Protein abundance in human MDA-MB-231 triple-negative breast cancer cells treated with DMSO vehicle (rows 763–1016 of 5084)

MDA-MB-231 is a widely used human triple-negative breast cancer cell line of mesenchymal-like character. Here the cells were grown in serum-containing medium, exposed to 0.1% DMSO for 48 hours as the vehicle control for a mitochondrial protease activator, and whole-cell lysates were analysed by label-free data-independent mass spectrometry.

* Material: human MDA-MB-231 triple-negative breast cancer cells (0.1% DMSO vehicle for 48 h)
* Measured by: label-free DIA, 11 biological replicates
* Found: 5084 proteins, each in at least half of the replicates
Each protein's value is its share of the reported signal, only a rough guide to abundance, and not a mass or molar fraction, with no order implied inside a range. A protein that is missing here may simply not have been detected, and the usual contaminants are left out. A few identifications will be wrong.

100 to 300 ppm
* ABCE1 – ATP-binding cassette sub-family E member 1 [P61221]
* ACACA – Acetyl-CoA carboxylase 1 [Q13085]
* ACTG1 – Actin, cytoplasmic 2 [P63261]
* ADH5 – Alcohol dehydrogenase class-3 [P11766]
* AGPS – Alkyldihydroxyacetonephosphate synthase, peroxisomal [O00116]
* AHNAK2 – Protein AHNAK2 [Q8IVF2]
* AIMP2 – Aminoacyl tRNA synthase complex-interacting multifunctional protein 2 [Q13155]
* AKR1A1 – Aldo-keto reductase family 1 member A1 [P14550]
* ANXA11 – Annexin A11 [P50995]
* ANXA4 – Annexin A4 [P09525]
* AP1M1 – AP-1 complex subunit mu-1 [Q9BXS5]
* ARHGAP1 – Rho GTPase-activating protein 1 [Q07960]
* ARPC1A – Actin-related protein 2/3 complex subunit 1A [Q92747]
* ARPC1B – Actin-related protein 2/3 complex subunit 1B [O15143]
* ARPC5L – Actin-related protein 2/3 complex subunit 5-like protein [Q9BPX5]
* ATP5F1E/ATP5F1EP2 – ATP synthase F(1) complex subunit epsilon, mitochondrial [P56381]
* ATP5ME – ATP synthase F(0) complex subunit e, mitochondrial [P56385]
* ATP5MJ – ATP synthase F(0) complex subunit j, mitochondrial [P56378]
* ATP5MK – ATP synthase F(0) complex subunit k, mitochondrial [Q96IX5]
* ATP6V1A – V-type proton ATPase catalytic subunit A [P38606]
* ATXN2L – Ataxin-2-like protein [Q8WWM7]
* BST2 – Bone marrow stromal antigen 2 [Q10589]
* C1QBP – Complement component 1 Q subcomponent-binding protein, mitochondrial [Q07021]
* CACYBP – Calcyclin-binding protein [Q9HB71]
* CALD1 – Caldesmon [Q05682]
* CALM1/CALM2/CALM3 – Calmodulin-1 [P0DP23]
* CAPRIN1 – Caprin-1 [Q14444]
* CAPZA2 – F-actin-capping protein subunit alpha-2 [P47755]
* CARS1 – Cysteine--tRNA ligase, cytoplasmic [P49589]
* CAV1 – Caveolin-1 [Q03135]
* CD59 – CD59 glycoprotein [P13987]
* CDC42 – Cell division control protein 42 homolog [P60953]
* CDC5L – Cell division cycle 5-like protein [Q99459]
* CDK1 – Cyclin-dependent kinase 1 [P06493]
* CFAP20 – Cilia- and flagella-associated protein 20 [Q9Y6A4]
* CFL2 – Cofilin-2 [Q9Y281]
* CISD2 – CDGSH iron-sulfur domain-containing protein 2 [Q8N5K1]
* CMBL – Carboxymethylenebutenolidase homolog [Q96DG6]
* CMPK1 – UMP-CMP kinase [P30085]
* CNN3 – Calponin-3 [Q15417]
* COIL – Coilin [P38432]
* COMT – Catechol O-methyltransferase [P21964]
* COPS4 – COP9 signalosome complex subunit 4 [Q9BT78]
* CORO1B – Coronin-1B [Q9BR76]
* COX5A – Cytochrome c oxidase subunit 5A, mitochondrial [P20674]
* COX7A2 – Cytochrome c oxidase subunit 7A2, mitochondrial [P14406]
* CPOX – Oxygen-dependent coproporphyrinogen-III oxidase, mitochondrial [P36551]
* CPSF6 – Cleavage and polyadenylation specificity factor subunit 6 [Q16630]
* CRYZ – Quinone oxidoreductase [Q08257]
* CSDE1 – Cold shock domain-containing protein E1 [O75534]
* CSRP1 – Cysteine and glycine-rich protein 1 [P21291]
* CTBP1 – C-terminal-binding protein 1 [Q13363]
* CTPS1 – CTP synthase 1 [P17812]
* CUL1 – Cullin-1 [Q13616]
* CYC1 – Cytochrome c1, heme protein, mitochondrial [P08574]
* CYCS – Cytochrome c [P99999]
* CYFIP1 – Cytoplasmic FMR1-interacting protein 1 [Q7L576]
* DCXR – L-xylulose reductase [Q7Z4W1]
* DDAH1 – N(G),N(G)-dimethylarginine dimethylaminohydrolase 1 [O94760]
* DDB1 – DNA damage-binding protein 1 [Q16531]
* DERL1 – Derlin-1 [Q9BUN8]
* DHCR7 – 7-dehydrocholesterol reductase [Q9UBM7]
* DLAT – Dihydrolipoyllysine-residue acetyltransferase component of pyruvate dehydrogenase complex, mitochondrial [P10515]
* DNPH1 – 5-hydroxymethyl-dUMP N-hydrolase [O43598]
* DPM1 – Dolichol-phosphate mannosyltransferase subunit 1 [O60762]
* DSG2 – Desmoglein-2 [Q14126]
* EBP – 3-beta-hydroxysteroid-Delta(8),Delta(7)-isomerase [Q15125]
* ECH1 – Delta(3,5)-Delta(2,4)-dienoyl-CoA isomerase, mitochondrial [Q13011]
* ECPAS – Proteasome adapter and scaffold protein ECM29 [Q5VYK3]
* EDF1 – Endothelial differentiation-related factor 1 [O60869]
* EHD3 – EH domain-containing protein 3 [Q9NZN3]
* EIF2B5 – Translation initiation factor eIF2B subunit epsilon [Q13144]
* EIF3D – Eukaryotic translation initiation factor 3 subunit D [O15371]
* EIF3F – Eukaryotic translation initiation factor 3 subunit F [O00303]
* EIF3H – Eukaryotic translation initiation factor 3 subunit H [O15372]
* EIF3L – Eukaryotic translation initiation factor 3 subunit L [Q9Y262]
* EIF4B – Eukaryotic translation initiation factor 4B [P23588]
* EIF4G3 – Eukaryotic translation initiation factor 4 gamma 3 [O43432]
* EIF5 – Eukaryotic translation initiation factor 5 [P55010]
* EIF5B – Eukaryotic translation initiation factor 5B [O60841]
* EPB41L3 – Band 4.1-like protein 3 [Q9Y2J2]
* EPHB4 – Ephrin type-B receptor 4 [P54760]
* EXOSC6 – Exosome complex component MTR3 [Q5RKV6]
* FARSA – Phenylalanine--tRNA ligase alpha subunit [Q9Y285]
* FDPS – Farnesyl pyrophosphate synthase [P14324]
* FEN1 – Flap endonuclease 1 [P39748]
* FKBP10 – Peptidyl-prolyl cis-trans isomerase FKBP10 [Q96AY3]
* FKBP2 – Peptidyl-prolyl cis-trans isomerase FKBP2 [P26885]
* FKBP9 – Peptidyl-prolyl cis-trans isomerase FKBP9 [O95302]
* FUBP3 – Far upstream element-binding protein 3 [Q96I24]
* GFM1 – Elongation factor G, mitochondrial [Q96RP9]
* GFPT2 – Glutamine--fructose-6-phosphate aminotransferase [isomerizing] 2 [O94808]
* GFUS – GDP-L-fucose synthase [Q13630]
* GHITM – Growth hormone-inducible transmembrane protein [Q9H3K2]
* GLRX3 – Glutaredoxin-3 [O76003]
* GNAI3 – Guanine nucleotide-binding protein G(i) subunit alpha-3 [P08754]
* GNAS – Guanine nucleotide-binding protein G(s) subunit alpha isoforms short [P63092]
* GNG12 – Guanine nucleotide-binding protein G(I)/G(S)/G(O) subunit gamma-12 [Q9UBI6]
* GNS – N-acetylglucosamine-6-sulfatase [P15586]
* GPC1 – Glypican-1 [P35052]
* GPX8 – Probable glutathione peroxidase 8 [Q8TED1]
* GSS – Glutathione synthetase [P48637]
* HCFC1 – Host cell factor 1 [P51610]
* HMGB2 – High mobility group protein B2 [P26583]
* HNRNPA0 – Heterogeneous nuclear ribonucleoprotein A0 [Q13151]
* HNRNPAB – Heterogeneous nuclear ribonucleoprotein A/B [Q99729]
* HSD17B10 – 3-hydroxyacyl-CoA dehydrogenase type-2 [Q99714]
* HUWE1 – E3 ubiquitin-protein ligase HUWE1 [Q7Z6Z7]
* IARS2 – Isoleucine--tRNA ligase, mitochondrial [Q9NSE4]
* IDE – Insulin-degrading enzyme [P14735]
* IPO5 – Importin-5 [O00410]
* ITGA5 – Integrin alpha-5 [P08648]
* ITGA6 – Integrin alpha-6 [P23229]
* JPT2 – Jupiter microtubule associated homolog 2 [Q9H910]
* JUP – Junction plakoglobin [P14923]
* KCTD3 – BTB/POZ domain-containing protein KCTD3 [Q9Y597]
* KNL1 – Outer kinetochore KNL1 complex subunit KNL1 [Q8NG31]
* KPNA1 – Importin subunit alpha-5 [P52294]
* KPNA4 – Importin subunit alpha-3 [O00629]
* LAMP1 – Lysosome-associated membrane glycoprotein 1 [P11279]
* LANCL1 – Glutathione S-transferase LANCL1 [O43813]
* LGALS3 – Galectin-3 [P17931]
* LGALS3BP – Galectin-3-binding protein [Q08380]
* LMAN1 – Protein ERGIC-53 [P49257]
* LRRC47 – Leucine-rich repeat-containing protein 47 [Q8N1G4]
* LSM6 – U6 snRNA-associated Sm-like protein LSm6 [P62312]
* MAGT1 – Dolichyl-diphosphooligosaccharide--protein glycosyltransferase subunit MAGT1 [Q9H0U3]
* MAP2K2 – Dual specificity mitogen-activated protein kinase kinase 2 [P36507]
* MAPRE1 – Microtubule-associated protein RP/EB family member 1 [Q15691]
* MARCKS – Myristoylated alanine-rich C-kinase substrate [P29966]
* ME1 – NADP-dependent malic enzyme [P48163]
* MRPL23 – Large ribosomal subunit protein uL23m [Q16540]
* MRPL37 – Large ribosomal subunit protein mL37 [Q9BZE1]
* MRPS23 – Small ribosomal subunit protein mS23 [Q9Y3D9]
* MRTO4 – mRNA turnover protein 4 homolog [Q9UKD2]
* MTREX – Exosome RNA helicase MTR4 [P42285]
* NAE1 – NEDD8-activating enzyme E1 regulatory subunit [Q13564]
* NCLN – BOS complex subunit NCLN [Q969V3]
* NDUFA4 – Cytochrome c oxidase subunit NDUFA4 [O00483]
* NDUFAF2 – NADH dehydrogenase [ubiquinone] 1 alpha subcomplex assembly factor 2 [Q8N183]
* NDUFS3 – NADH dehydrogenase [ubiquinone] iron-sulfur protein 3, mitochondrial [O75489]
* NMT2 – Glycylpeptide N-tetradecanoyltransferase 2 [O60551]
* NRAS – GTPase NRas [P01111]
* NUDC – Nuclear migration protein nudC [Q9Y266]
* NUDT5 – ADP-sugar pyrophosphatase [Q9UKK9]
* NUP93 – Nuclear pore complex protein Nup93 [Q8N1F7]
* OGDH – 2-oxoglutarate dehydrogenase complex component E1 [Q02218]
* P3H1 – Prolyl 3-hydroxylase 1 [Q32P28]
* PAFAH1B2 – Platelet-activating factor acetylhydrolase IB subunit alpha2 [P68402]
* PAIP1 – Polyadenylate-binding protein-interacting protein 1 [Q9H074]
* PALLD – Palladin [Q8WX93]
* PC – Pyruvate carboxylase, mitochondrial [P11498]
* PCMT1 – Protein-L-isoaspartate(D-aspartate) O-methyltransferase [P22061]
* PDCD10 – Programmed cell death protein 10 [Q9BUL8]
* PDCD4 – Programmed cell death protein 4 [Q53EL6]
* PDCD6IP – Programmed cell death 6-interacting protein [Q8WUM4]
* PDHX – Pyruvate dehydrogenase protein X component, mitochondrial [O00330]
* PFAS – Phosphoribosylformylglycinamidine synthase [O15067]
* PFKL – ATP-dependent 6-phosphofructokinase, liver type [P17858]
* PGLS – 6-phosphogluconolactonase [O95336]
* PGRMC1 – Membrane-associated progesterone receptor component 1 [O00264]
* PNP – Purine nucleoside phosphorylase [P00491]
* POTEE – POTE ankyrin domain family member E [Q6S8J3]
* PPID – Peptidyl-prolyl cis-trans isomerase D [Q08752]
* PPP1CB – Serine/threonine-protein phosphatase PP1-beta catalytic subunit [P62140]
* PPP1R12A – Protein phosphatase 1 regulatory subunit 12A [O14974]
* PRMT3 – Protein arginine N-methyltransferase 3 [O60678]
* PROCR – Endothelial protein C receptor [Q9UNN8]
* PRPF4 – U4/U6 small nuclear ribonucleoprotein Prp4 [O43172]
* PRPF6 – Pre-mRNA-processing factor 6 [O94906]
* PSMA5 – Proteasome subunit alpha type-5 [P28066]
* PSMB4 – Proteasome subunit beta type-4 [P28070]
* PSMB5 – Proteasome subunit beta type-5 [P28074]
* PSMB6 – Proteasome subunit beta type-6 [P28072]
* PSMC2 – 26S proteasome regulatory subunit 7 [P35998]
* PSMC6 – 26S proteasome regulatory subunit 10B [P62333]
* PSMD1 – 26S proteasome non-ATPase regulatory subunit 1 [Q99460]
* PSMD8 – 26S proteasome non-ATPase regulatory subunit 8 [P48556]
* PSME2 – Proteasome activator complex subunit 2 [Q9UL46]
* PSPC1 – Paraspeckle component 1 [Q8WXF1]
* PTPA – Serine/threonine-protein phosphatase 2A activator [Q15257]
* PTPRE – Receptor-type tyrosine-protein phosphatase epsilon [P23469]
* RAB18 – Ras-related protein Rab-18 [Q9NP72]
* RAB32 – Ras-related protein Rab-32 [Q13637]
* RABL3 – Rab-like protein 3 [Q5HYI8]
* RAC2 – Ras-related C3 botulinum toxin substrate 2 [P15153]
* RAD23B – UV excision repair protein RAD23 homolog B [P54727]
* RBBP4 – Histone-binding protein RBBP4 [Q09028]
* RBM3 – RNA-binding protein 3 [P98179]
* RPS15 – Small ribosomal subunit protein uS19 [P62841]
* RRBP1 – Ribosome-binding protein 1 [Q9P2E9]
* RSL1D1 – Ribosomal L1 domain-containing protein 1 [O76021]
* S100A10 – Protein S100-A10 [P60903]
* S100A6 – Protein S100-A6 [P06703]
* SAFB – Scaffold attachment factor B1 [Q15424]
* SAMM50 – Sorting and assembly machinery component 50 homolog [Q9Y512]
* SAP18 – Histone deacetylase complex subunit SAP18 [O00422]
* SCCPDH – Saccharopine dehydrogenase-like oxidoreductase [Q8NBX0]
* SCP2 – Sterol carrier protein 2 [P22307]
* SDHA – Succinate dehydrogenase [ubiquinone] flavoprotein subunit, mitochondrial [P31040]
* SEC13 – Protein SEC13 homolog [P55735]
* SERPINB1 – Leukocyte elastase inhibitor [P30740]
* SFN – 14-3-3 protein sigma [P31947]
* SLC1A5 – Neutral amino acid transporter B(0) [Q15758]
* SLC25A1 – Tricarboxylate transport protein, mitochondrial [P53007]
* SLC25A13 – Electrogenic aspartate/glutamate antiporter SLC25A13, mitochondrial [Q9UJS0]
* SLC25A22 – Mitochondrial glutamate carrier 1 [Q9H936]
* SLC25A24 – Mitochondrial adenyl nucleotide antiporter SLC25A24 [Q6NUK1]
* SLC35B2 – Adenosine 3'-phospho 5'-phosphosulfate transporter 1 [Q8TB61]
* SMARCD1 – SWI/SNF-related matrix-associated actin-dependent regulator of chromatin subfamily D member 1 [Q96GM5]
* SMC4 – Structural maintenance of chromosomes protein 4 [Q9NTJ3]
* SNRNP40 – U5 small nuclear ribonucleoprotein 40 kDa protein [Q96DI7]
* SNRPF – Small nuclear ribonucleoprotein F [P62306]
* SNRPG – Small nuclear ribonucleoprotein G [P62308]
* SOD2 – Superoxide dismutase [Mn], mitochondrial [P04179]
* SPCS2 – Signal peptidase complex subunit 2 [Q15005]
* SPCS3 – Signal peptidase complex subunit 3 [P61009]
* SQOR – Sulfide:quinone oxidoreductase, mitochondrial [Q9Y6N5]
* SRI – Sorcin [P30626]
* SRP14 – Signal recognition particle 14 kDa protein [P37108]
* SRPK2 – SRSF protein kinase 2 [P78362]
* SRPRA – Signal recognition particle receptor subunit alpha [P08240]
* SRPRB – Signal recognition particle receptor subunit beta [Q9Y5M8]
* SSB – Lupus La protein [P05455]
* STRAP – Serine-threonine kinase receptor-associated protein [Q9Y3F4]
* SYAP1 – Synapse-associated protein 1 [Q96A49]
* TAPBP – Tapasin [O15533]
* TECR – Very-long-chain enoyl-CoA reductase [Q9NZ01]
* TFAM – Transcription factor A, mitochondrial [Q00059]
* TMED10 – Transmembrane emp24 domain-containing protein 10 [P49755]
* TNC – Tenascin [P24821]
* TOMM70 – Mitochondrial import receptor subunit TOM70 [O94826]
* TOR1AIP1 – Torsin-1A-interacting protein 1 [Q5JTV8]
* TPR – Nucleoprotein TPR [P12270]
* TTLL12 – Tubulin--tyrosine ligase-like protein 12 [Q14166]
* TUFM – Elongation factor Tu, mitochondrial [P49411]
* TWF1 – Twinfilin-1 [Q12792]
* TXNDC12 – Thioredoxin domain-containing protein 12 [O95881]
* UBA2 – SUMO-activating enzyme subunit 2 [Q9UBT2]
* UBE2L3 – Ubiquitin-conjugating enzyme E2 L3 [P68036]
* UBE2M – NEDD8-conjugating enzyme Ubc12 [P61081]
* UBE2V2 – Ubiquitin-conjugating enzyme E2 variant 2 [Q15819]
* UCHL5 – Ubiquitin carboxyl-terminal hydrolase isozyme L5 [Q9Y5K5]
* UFD1 – Ubiquitin recognition factor in ER-associated degradation protein 1 [Q92890]
* UFM1 – Ubiquitin-fold modifier 1 [P61960]
* UGGT1 – UDP-glucose:glycoprotein glucosyltransferase 1 [Q9NYU2]
* UPF1 – Regulator of nonsense transcripts 1 [Q92900]
* UQCR10 – Cytochrome b-c1 complex subunit 9 [Q9UDW1]
* UQCRFS1 – Cytochrome b-c1 complex subunit Rieske, mitochondrial [P47985]
* UROD – Uroporphyrinogen decarboxylase [P06132]
* USO1 – General vesicular transport factor p115 [O60763]
* WDR43 – WD repeat-containing protein 43 [Q15061]
* XRN2 – 5'-3' exoribonuclease 2 [Q9H0D6]
* YWHAH – 14-3-3 protein eta [Q04917]